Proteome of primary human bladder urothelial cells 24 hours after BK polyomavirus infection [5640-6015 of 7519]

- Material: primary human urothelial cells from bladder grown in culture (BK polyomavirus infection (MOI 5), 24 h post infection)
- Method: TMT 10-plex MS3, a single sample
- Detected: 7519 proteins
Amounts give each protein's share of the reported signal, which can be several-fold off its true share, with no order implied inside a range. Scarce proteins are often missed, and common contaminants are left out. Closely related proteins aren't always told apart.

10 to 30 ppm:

- ABCB6
- ABHD13
- ABRAXAS1
- ACAD8
- ACSS1
- ACTR8
- ADAMTSL4
- ADAP1
- ADAT1
- ADGRF1
- AGGF1
- AKT1S1
- ALG1
- ALPK1
- ALS2
- AMPD3
- ANAPC10
- AP3M2
- ARAP3
- ARHGAP31
- ARHGEF40
- ARID3A
- ARID5B
- ARMCX1
- ASXL2
- ATAD2B
- ATAD5
- ATG4B
- ATP10D
- ATP11B
- ATP6AP1
- ATP6AP2
- ATP6V1F
- ATRN
- BET1
- BID
- BLOC1S1
- BLOC1S6
- BLTP3A
- BOD1
- BORCS8
- BTRC
- BUD13
- C11orf68
- C19orf25
- C1D
- C1orf174
- C3orf38
- CA12
- CALB1
- CAMK1D
- CAMLG
- CAND2
- CBX8
- CCDC32
- CCM2
- CCSER2
- CD58
- CDAN1
- CDC42BPG
- CDC6
- CDK4
- CDK5RAP1
- CDKN2A
- CDS1
- CENPT
- CENPV
- CEP250
- CEPT1
- CHCHD4
- CHCHD6
- CHD7
- CHPF2
- CIB1
- CMSS1
- CMTR2
- CNOT8
- COL6A2
- COL6A3
- COMMD5
- COQ8B
- COX18
- CRACD
- CREB1
- CRTC2
- CRTC3
- CRY1
- CUL9
- CWC25
- CYP3A5
- DCP2
- DENND3
- DEPDC7
- DHX40
- DIPK2A
- DIXDC1
- DMTN
- DNAJB14
- DNAJB6
- DNASE2
- DTL
- DUS1L
- DUSP7
- DYM
- ECSIT
- EDARADD
- EDEM1
- EEF1E1
- EEIG1
- EFCAB14
- EFCAB7
- ELL2
- ELOF1
- EMC10
- EMC4
- EPB41L4A
- EPHB4
- ERLEC1
- EXTL2
- EZH1
- FAM110C
- FAM120C
- FAM47A
- FAR1
- FBXO11
- FBXO28
- FBXO9
- FBXW11
- FCF1
- FCHSD2
- FCSK
- FEM1A
- FGD3
- FHIT
- FLRT2
- FRK
- FSAF1
- FURIN
- FZR1
- GALC
- GALNT14
- GAS6
- GCAT
- GEMIN2
- GHITM
- GNAO1
- GNPDA2
- GOLGA7
- GPAT4
- GPR180
- GPRASP2
- GPX3
- GRB7
- GRK3
- GRWD1
- GSTM2
- HABP4
- HCCS
- HDAC4
- HECA
- HLCS
- HSCB
- HYCC1
- ICE1
- IFT56
- IMPACT
- INIP
- INO80
- INS
- IP6K1
- IPO13
- IRAK1
- IRF5
- ITFG2
- KATNB1
- KAZN
- KEAP1
- KGD4
- KIAA0040
- KIFAP3
- KLF16
- LCMT2
- LDAH
- LDB1
- LENG1
- LRRK2
- LSM8
- LYSMD2
- MACC1
- MAGT1
- MANBA
- MAP3K6
- MAP4K2
- MARCKSL1
- MARVELD2
- MATK
- MCRIP2
- MDK
- MDP1
- MED8
- MIEF1
- MIF4GD
- MIS12
- MLLT3
- MLLT6
- MMS22L
- MOCS2
- MRFAP1
- MRM2
- MRPL20
- MRPL33
- MRPL54
- MTERF3
- MTHFSD
- MTMR2
- MTMR4
- MTX3
- MYSM1
- NBR1
- NCCRP1
- NDRG2
- NDUFA8
- NELFCD
- NET1
- NFIC
- NFIL3
- NHEJ1
- NKAP
- NLRP1
- NLRX1
- NME1
- NOPCHAP1
- NQO2
- NUDT15
- NUDT6
- NUS1
- PAAF1
- PADI1
- PAIP2
- PARD6B
- PBLD
- PCTP
- PDXP
- PEX11A
- PEX13
- PHAF1
- PHYKPL
- PIK3CB
- PIP5K1C
- PKD2
- PLA2G12A
- PLEKHM1
- PLP2
- POLR2C
- POMGNT1
- PPP1R14C
- PPP1R3D
- PPP2R2D
- PPTC7
- PRKAA2
- PRMT7
- PTPMT1
- PTTG1
- PVR
- PXDN
- R3HDM2
- RAB3B
- RABGGTB
- RAD51AP1
- RAD9A
- RANBP10
- RAPGEF3
- RBPJ
- RING1
- RND3
- ROGDI
- RPS6KB1
- RPUSD3
- RSPRY1
- SAMD9L
- SAP30
- SARAF
- SCAMP4
- SCRN2
- SDCBP2
- SEPHS2
- SERPINB7
- SETD7
- SGK3
- SH3TC1
- SHROOM1
- SIKE1
- SLC12A8
- SLC17A5
- SLC25A10
- SLC25A4
- SLC33A1
- SLC35G2
- SLC67A1
- SLX4IP
- SMAP1
- SMPD2
- SMYD4
- SORBS1
- SORBS3
- SP110
- SP140L
- SPDL1
- SSH2
- SSNA1
- STEAP3
- STEEP1
- STK35
- STN1
- SUV39H2
- TADA2B
- TAGLN3
- TASP1
- TBC1D13
- TBPL1
- TC2N
- TCAF2
- TCEAL4
- TDP2
- TGFB1
- TGIF1
- THNSL1
- THSD1
- TIMM23B
- TMA7
- TMED3
- TMEM245
- TMEM259
- TNFAIP1
- TNFAIP3
- TNFRSF1A
- TNFRSF21
- TOP3A
- TOR4A
- TPM2
- TRAF3IP2
- TRAPPC2L
- TRMT61B
- TRO
- TSPAN14
- TTI1
- TUSC3
- TXN2
- TXNDC11
- UBAC2
- UBE2L6
- UBE2S
- UBE3B
- UBQLN4
- UPK1B
- UQCC1
- USP22
- USP31
- USP33
- VKORC1L1
- VPS26C
- WDR20
- WFS1
- WWP2
- WWTR1
- YEATS4
- ZBTB7A
- ZCCHC2
- ZFAND6
- ZFP64
- ZFYVE27
- ZMIZ1
- ZNF217
- ZNF316
- ZNF654
- ZNF703